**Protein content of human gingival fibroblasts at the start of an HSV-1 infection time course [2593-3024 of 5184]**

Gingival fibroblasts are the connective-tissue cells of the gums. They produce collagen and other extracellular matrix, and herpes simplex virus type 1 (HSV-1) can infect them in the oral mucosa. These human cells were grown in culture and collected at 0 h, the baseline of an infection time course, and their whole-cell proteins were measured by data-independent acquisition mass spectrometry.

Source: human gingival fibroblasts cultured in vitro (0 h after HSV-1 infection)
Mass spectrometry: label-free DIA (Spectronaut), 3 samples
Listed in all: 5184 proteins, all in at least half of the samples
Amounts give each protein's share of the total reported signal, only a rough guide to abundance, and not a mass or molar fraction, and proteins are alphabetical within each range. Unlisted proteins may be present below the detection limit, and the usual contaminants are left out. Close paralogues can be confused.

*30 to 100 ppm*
A0A140VJE4 – Alpha-N-acetylglucosaminidase
A0A1V0E3W5 – Antigen peptide transporter 1
A0A2R8Y455 – COMM domain-containing protein
A0M8Q2 – Protein phosphatase 1F
A8K097 – PCI domain-containing protein 2
A8K2Q6 – Peptidyl-prolyl cis-trans isomerase
A8K3C5 – Luc7-like protein
A8K4K9 – ER membrane protein complex subunit 2
A8K6K4 – Interleukin-1 receptor accessory protein
A8K7F7 – F-box only protein 7
A8K8B2 – SRSF protein kinase 1
A8K8L2 – tRNA (guanine(26)-N(2))-dimethyltransferase
A8K8X0 – N-alpha-acetyltransferase 25, NatB auxiliary subunit
A8K923 – Serine/threonine-protein phosphatase 4 regulatory subunit 1
A8K984 – Structural maintenance of chromosomes protein
A8K9L8 – cDNA FLJ76964, highly similar to Homo sapiens tropomodulin 2 (neuronal) (TMOD2), mRNA
A8K9X5 – FAS-associated factor 1
A8KA30 – Oxysterol-binding protein
A8KAQ6 – Lipid droplet-regulating VLDL assembly factor AUP1
AAK1 [A0A096LP25]
AAMP [C9JEH3]
ABCB7 [A0A0S2Z2Z3]
ABCC4 [O15439]
ABHD11 [Q8NFV4]
ACAD11 [Q709F0]
ACAD8 [Q9UKU7]
ADIRF [Q15847]
ADPGK [Q9BRR6]
AGPAT5 [Q6NUM7]
AHR [P35869]
AK6 [A0A087WVD7]
AKT1 [B0LPE5]
ALDH2 [P05091]
APBB2 [A0A0S2Z3A0]
ARFGAP2 [A0A0D9SF70]
ARHGEF10 [A0A2X0U4L4]
ARHGEF12 [A0A2X0SFF5]
ARHGEF17 [A0A2X0TVV1]
ARL2BP [H3BU49]
ARMT1 [Q9H993]
ARSB [P15848]
ASNS [P08243]
ATAD3B [Q5T9A4]
ATG12 [C1IDX9]
ATG3 [Q9NT62]
ATP1A4 [Q13733]
ATP5MF [P56134]
ATP9A [O75110]
B2R4A5 – 28S ribosomal protein S14, mitochondrial
B2R533 – Glutathione transferase
B2R6E2 – Programmed cell death protein 4
B2R739 – 39S ribosomal protein L15, mitochondrial
B2R791 – U4/U6 small nuclear ribonucleoprotein Prp3
B2R7R5 – Phosphoribosyl pyrophosphate synthase-associated protein 2
B2R7V4 – U4/U6 small nuclear ribonucleoprotein Prp4
B2R8A9 – 2-oxoisovalerate dehydrogenase subunit alpha
B2R8U9 – Caspase-1
B2R9L0 – NADH dehydrogenase [ubiquinone] 1 beta subcomplex subunit 5, mitochondrial
B2RD19 – Protein-ribulosamine 3-kinase
B2RDG1 – Fatty acyl-CoA reductase
B3KMR5 – cDNA FLJ12434 fis, clone NT2RM1000037, highly similar to Homo sapiens KIAA0690 protein
B3KMR6 – cDNA FLJ12440 fis, clone NT2RM1000131, highly similar to Homo sapiens transmembrane protein 63A (TMEM63A), mRNA
B3KMZ0 – WD repeat domain phosphoinositide-interacting protein 2
B3KN55 – RBR-type E3 ubiquitin transferase
B3KNQ2 – GDT1 family protein
B3KP90 – Protein-serine/threonine phosphatase
B3KPG6 – Hexosyltransferase
B3KPZ7 – [Pyruvate dehydrogenase [acetyl-transferring]]-phosphatase 1, mitochondrial
B3KQS9 – Deoxyribonuclease II
B3KQU6 – Nurim
B3KR70 – cDNA FLJ33764 fis, clone BRCOC2000360, highly similar to Vacuolar ATP synthase subunit S1
B3KS61 – Protein-S-isoprenylcysteine O-methyltransferase
B3KSE0 – Heme oxygenase
B3KST6 – Trafficking protein particle complex subunit 12
B3KVN0 – Solute carrier family 2, facilitated glucose transporter member 1
B4DDJ6 – cDNA FLJ59838
B4DDK9 – Alpha-1,6-mannosyl-glycoprotein 2-beta-N-acetylglucosaminyltransferase
B4DFG7 – Claudin-11
B4DH44 – Dual specificity mitogen-activated protein kinase kinase 4
B4DRL5 – cDNA FLJ60834, highly similar to Engulfment and cell motility protein 2 (CED-12 homolog A)
B4DT01 – Hydroxyacylglutathione hydrolase, mitochondrial
B4DVE1 – Galectin-3-binding protein
B4DVZ5 – Endoplasmic reticulum protein SC65
B4DXV9 – Protein arginine methyltransferase NDUFAF7
B4DYG5 – 1-phosphatidylinositol 4-kinase
B4DYP5 – cDNA FLJ54725, highly similar to Ankyrin repeat domain-containing protein 13
B4DYP7 – Gamma-tubulin complex component
B4DZJ7 – Transcription elongation factor SPT5
B4DZK0 – Cysteine protease
B4E295 – Calcium-transporting ATPase
B7Z552 – Lysosomal acid phosphatase
B7Z5Y8 – RING-type E3 ubiquitin transferase
BCL10 [O95999]
BLOC1S2 [Q6QNY1]
BMS1 [Q14692]
BORCS5 [G3V1P3]
BRCC3 [P46736]
C12orf75 [F8VQD4]
C1GALT1 [Q9NS00]
C1orf198 [Q9H425]
CAB39 [Q9Y376]
CAB39L [Q9H9S4]
CALCOCO1 [Q9P1Z2]
CASK [A0A2U3TZM4]
CBFB [Q13951]
CBX3 [Q13185]
CCDC50 [Q8IVM0]
CCDC9 [A0A2R8Y4Z8]
CCZ1 [P86791]
CD2BP2 [O95400]
CD55 [A0A172WBW8]
CD82 [P27701]
CDK4 [P11802]
CDKN2AIP [Q9NXV6]
CHMP2B [Q9UQN3]
CIAO1 [B2RDJ6]
CLMP [Q9H6B4]
CLNS1A [E9PMI6]
CLPP [M0R208]
CNRIP1 [B8ZZB8]
COG7 [P83436]
COMMD3 [Q9UBI1]
CORO7-PAM16 [A0A0A6YYL4]
CPD [O75976]
CRYBG1 [Q9Y4K1]
CTNNA2 [P26232]
CUL1 [A0A590UJ21]
CUX1 [Q13948]
CYRIB [A0A8V8TMP7]
DAB2IP [A0A3B3ITG3]
DCPS [Q96C86]
DCXR [J3KS22]
DDB2 [Q92466]
DGKA [P23743]
DIAPH2 [A0A1S5UYZ9]
DIP2B [Q9P265]
DKFZp686A1195 [Q6MZU1]
DKK1 [O94907]
DNAJC10 [A0A7P0TAQ9]
DNAJC9 [Q8WXX5]
DNPH1 [H0Y8X4]
DOCK5 [Q9H7D0]
DOHH [Q9BU89]
DUSP12 [Q9UNI6]
E5KN59 – Peptidyl-prolyl cis-trans isomerase D
EDC3 [Q96F86]
EIF2B2 [P49770]
EIF2D [P41214]
ELOVL1 [A0A3G2LMN0]
ELP1 [O95163]
EMC3 [Q9P0I2]
ENDOG [Q14249]
ENOPH1 [Q9UHY7]
ENY2 [Q9NPA8]
EPB41L3 [A8K968]
EPS8 [A0A2R8YE63]
ERBIN [A0A8V8TN23]
ERC1 [G8JLD3]
ERGIC3 [Q5JWS0]
EXOSC6 [Q5RKV6]
F8A1 [P23610]
FAHD1 [Q6P587]
FAM162A [A0A8I5KUL7]
FAM21A [B7ZME8]
FAM50A [Q14320]
FBLIM1 [Q8WUP2]
FCHO2 [Q0JRZ9]
FKBP5 [Q13451]
FKBP7 [Q9Y680]
FMR1 [Q06787]
FNDC3B [Q53EP0]
FOCAD [Q5VW36]
GALNT7 [Q86SF2]
GAS1 [P54826]
GCDH [A0A2H4FWZ7]
GCLC [A0A2R8YEL6]
GDH [Q9NQ82]
GEMIN5 [B7ZLC9]
GGCX [A0A8I5KXY4]
GIT1 [A0A0C4DGN6]
GIT2 [Q14161]
GLRX5 [Q86SX6]
GM2A [P17900]
GNAI1 [P63096]
GNB4 [Q9HAV0]
GNL2 [Q13823]
GOLM2 [Q6P4E1]
GOLPH3 [Q9H4A6]
GPSM1 [A0A0A0MSK4]
GREM2 [Q9H772]
GRIPAP1 [A0A994J436]
GSKIP [Q9P0R6]
GSTZ1 [A0A0A0MR33]
H1-0 [P07305]
H9XW20 – Peptidylprolyl isomerase
HABP2 [Q14520]
HARS2 [A0A2R8Y5P7]
HCCS [P53701]
HDGFL2 [Q7Z4V5]
HGH1 [Q9BTY7]
HMGN2 [P05204]
HPS6 [Q86YV9]
HSBP1 [A0A8I5KTJ3]
HSD3B7 [Q9H2F3]
HSDL1 [I6L975]
HTATIP2 [Q9BUP3]
IFIT1 [P09914]
IFIT5 [A0A7P0TBP9]
IFITM3 [E9PS44]
IGF2BP3 [O00425]
ILVBL [A1L0T0]
ITSN2 [A0A2X0SSM1]
KCTD10 [Q9H3F6]
KCTD5 [Q9NXV2]
KGD4 [P82909]
KIAA0528 [B7ZLK1]
KIF13B [Q9NQT8]
KTI12 [Q96EK9]
LACTB [P83111]
LAMB1 [G3XAI2]
LAPTM4A [Q15012]
LCMT1 [Q9UIC8]
LEMD2 [Q8NC56]
LIG3 [P49916]
LSM3 [P62310]
LSM7 [Q9UK45]
LTBP1 [Q14766]
LXN [Q9BS40]
MACROD1 [Q9BQ69]
MAOA [A0A8I5KUC3]
MAP4K5 [Q9Y4K4]
MARCHF5 [Q9NX47]
MCCC2 [A0A804HJ24]
MFSD1 [A0A494C105]
MGST3 [O14880]
MID1 [A0A8I5KR14]
MINK1 [Q8N4C8]
MMS19 [Q96T76]
MOB1B [Q7L9L4]
MPG [A2IDA3]
MRI1 [Q9BV20]
MROH1 [E9PHY8]
MRPL1 [A0PJ79]
MRPL14 [Q6P1L8]
MRPL18 [A8K9D2]
MRPL37 [Q9BZE1]
MRPL39 [C9JG87]
MRPL4 [K7ELQ0]
MRPS15 [P82914]
MRPS17 [E9PE17]
MRPS6 [P82932]
MSH6 [A0A494C0M1]
MT2A [P02795]
MTMR6 [A0A9L9PXJ0]
MTOR [A0A8V8TRG9]
MTSS2 [Q765P7]
MX1 [P20591]
MYO9B [M0R0P8]
NAGA [P17050]
NBAS [A2RRP1]
NCDN [Q9UBB6]
NDRG3 [Q5TH30]
NDUFAF3 [Q9BU61]
NDUFB1 [O75438]
NDUFB6 [O95139]
NDUFB7 [P17568]
NECAP1 [A0A1W2PR09]
NECTIN3 [Q9NQS3]
NEDD4L [A0A6Q8PFI7]
NFIX [A0A087WXP2]
NRBP1 [Q9UHY1]
NT5DC3 [Q86UY8]
NUDT19 [A8MXV4]
NUDT2 [P50583]
NUDT3 [O95989]
NUFIP2 [Q7Z417]
NUP160 [A0A8V8NBT1]
NUP43 [A0PJK4]
NUP58 [A0A8Q3WKK5]
NUP62 [P37198]
OCRL [A0A2X0TVZ9]
OPLAH [A7E261]
OSGEP [Q9NPF4]
P3H3 [Q8IVL6]
PAF1 [Q8N7H5]
PAM [A0A804HI59]
PANX1 [B6ETL5]
PARP14 [Q460N5]
PAWR [Q96IZ0]
PBK [Q96KB5]
PBXIP1 [Q96AQ6]
PEAK1 [Q9H792]
PGM2L1 [Q6PCE3]
PHC2 [A0A0A0MSI2]
PHIP [A0A8V8TPK0]
PHPT1 [Q9NRX4]
PIGS [A0A994J555]
PIK3R1 [A0A2X0SFG1]
PIK3R4 [A0JP11]
PIN1 [Q13526]
PIP4K2C [Q8TBX8]
PLPP1 [O14494]
PNPLA6 [A0A384DVU0]
PODN [A0A669KB13]
POLDIP2 [B4DEM9]
PPAT [Q06203]
PPFIA1 [Q13136]
PPL [K7EKI8]
PPM1A [B5BUD5]
PPOX [A0A494C146]
PPP2R5C [A0A8Q3WKR3]
PPP6R1 [Q9UPN7]
PRKD2 [Q9BZL6]
PROCR [A0A0U1RRC4]
PRPF38A [Q8NAV1]
PSEN1 [A0A024R6A3]
PSIP1 [O75475]
PSMD10 [B1AJY7]
PSMG3 [Q9BT73]
PTP4A2 [Q12974]
PTPN12 [Q05209]
PTPRK [E9PGC5]
PUM3 [Q15397]
PYGM [A0A0M4FEM1]
Q59ET7 – Thioredoxin-disulfide reductase
Q86TW5 – Full-length cDNA clone CS0DC006YI13 of Neuroblastoma of Homo sapiens (human)
Q96DP0 – NADH dehydrogenase [ubiquinone] flavoprotein 3, mitochondrial
Q9UEI6 – Polio virus related protein 2, alpha isoform
QNG1 [Q5T6V5]
QPCTL [A0A7I2V5X1]
QTRT1 [B2RAR3]
RAB12 [A0A3B3ITT1]
RAB27A [P51159]
RAB30 [H0YDK7]
RAB35 [F5H157]
RAB4A [P20338]
RABGAP1 [Q9Y3P9]
RABGGTB [P53611]
RABL3 [Q5HYI8]
RAVER1 [A0A087WZ13]
RBCK1 [A0A8V8TMZ2]
RBM22 [Q9NW64]
RBM25 [P49756]
RCC2 [Q9P258]
RENBP [A6NKZ2]
RFC2 [P35250]
RFC4 [C9JZI1]
RIPK1 [Q13546]
RPA3 [B5MC59]
RPL22L1 [C9JYQ9]
RPL7L1 [Q6DKI1]
RPRD1B [Q9NQG5]
RRS1 [Q15050]
RSF1 [Q96T23]
SAFB2 [Q14151]
SCYL2 [A0A0U1RQQ9]
SDC4 [P31431]
SELENOF [O60613]
SETD3 [Q86TU7]
SGTB [Q96EQ0]
SH3D19 [A0A0U1RQE4]
SIL1 [A0A0S2Z5K6]
SLAIN2 [Q9P270]
SLC12A2 [P55011]
SLC38A7 [Q9NVC3]
SMAD2 [B7Z5N5]
SMURF2 [Q9HAU4]
SNAP29 [O95721]
SNRPB2 [P08579]
SNW1 [G3V3A4]
SNX4 [O95219]
SON [P18583]
SPECC1L [A0A494C1J1]
SPNS1 [H3BT44]
SPTLC2 [O15270]
SRA1 [Q9HD15]
SRGAP1 [A0A2X0SFI2]
SRSF10 [O75494]
SRSF11 [Q05519]
SSH3 [Q8TE77]
STARD3NL [C9JKL2]
STBD1 [O95210]
STEAP4 [C9JS50]
STX16-NPEPL1 [H3BU86]
STX5 [Q13190]
SYNE3 [Q6ZMZ3]
TAB3 [F6SS63]
TBC1D17 [Q9HA65]
TBCEL [Q5QJ74]
TBL1XR1 [Q9BZK7]
TBL3 [Q12788]
TCAF1 [Q9Y4C2]
TCERG1 [A0A7P0T8N8]
THTPA [Q9BU02]
TMEM126A [Q9H061]
TMEM192 [Q8IY95]
TMEM87A [A0A994J4W5]
TMUB1 [A0A590UJA9]
TNIP1 [A0A0A0MRZ4]
TOM1L2 [Q6ZVM7]
TOR1AIP2 [Q8NFQ8]
TPMT [P51580]
TRAPPC4 [Q9Y296]
TRIO [O75962]
TRIR [Q9BQ61]
TSC22D1 [Q15714]
TSR1 [Q2NL82]
TST [Q16762]
TTC39C [Q8N584]
TUBG1 [A0A7P0T9G6]
UBE3A [A0A6Q8PHE5]
UCC1 [A4D1W8]
UCK2 [A0A2R8Y653]
UEVLD [Q8IX04]
UTP20 [O75691]
VKORC1L1 [A0A3B3ISV4]
VPS25 [Q9BRG1]
VPS26B [Q4G0F5]
VPS51 [Q9UID3]
WDR11 [Q9BZH6]
WDR6 [Q9NNW5]
XPNPEP3 [Q9NQH7]
XRN1 [Q8IZH2]
XYLB [O75191]
YARS2 [Q9Y2Z4]
YIPF3 [E7EQR8]
YLPM1 [P49750]
YTHDF2 [B5BU99]
ZFR [Q96KR1]
ZNF326 [Q5BKZ1]
ZNF598 [Q86UK7]
ZPR1 [O75312]